SKU5-similar 6 (SKS6) in Arabidopsis thaliana

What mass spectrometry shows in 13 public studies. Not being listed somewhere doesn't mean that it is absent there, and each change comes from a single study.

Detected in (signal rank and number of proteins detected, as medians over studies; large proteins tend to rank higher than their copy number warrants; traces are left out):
seed: #630 of 4600 (2 studies, 420 to 840)
leaf: #1000 of 2100 (3 studies, 500 to 2000)
seedling: #2600 of 5800 (3 studies, 710 to 2900)
whole plant: #3700 of 10000 (1 study)
shoot: #2400 of 3700 (1 study)

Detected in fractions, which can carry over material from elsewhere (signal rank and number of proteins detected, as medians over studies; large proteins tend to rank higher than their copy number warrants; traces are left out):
leaf apoplast, apoplastic fluid: #75 of 1800 (1 study)
leaf apoplast, apoplastic fluid (Arabidopsis thaliana with Albugo candida): #97 of 2000 (1 study)
leaf apoplast, apoplastic fluid (Arabidopsis thaliana with Albugo laibachii): #110 of 2000 (1 study)
seed, polysomes: #1100 of 6400 (1 study)
inflorescence, nuclei-enriched extract: #870 of 3200 (1 study)
seed, monosomes: #1200 of 5900 (1 study)

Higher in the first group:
Cvi-0 vs Col-0, imbibed seeds, monosomal fraction, in seeds of Arabidopsis thaliana accession Cvi-0 vs seeds of Arabidopsis thaliana accession Col-0: 3.5× (n=3)
Cvi-0 vs Col-0, imbibed seeds, polysomal fraction, in seeds of Arabidopsis thaliana accession Cvi-0 vs seeds of Arabidopsis thaliana accession Col-0: 2.2× (n=3)

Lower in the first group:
proUBQ10::sfGFP-MfnG (OMY-producing) vs wild type, in roots of 14-day-old Arabidopsis thaliana seedlings grown on MS Gelzan plates: 1.7× (n=3)
48 h vs 26 h after imbibition, in seeds of Arabidopsis thaliana Col-0: 3.4× (n=3)
var1-1 mutant vs wild type, under cold stress at 12 °C, in whole Arabidopsis thaliana plants: 2.9× (n=3)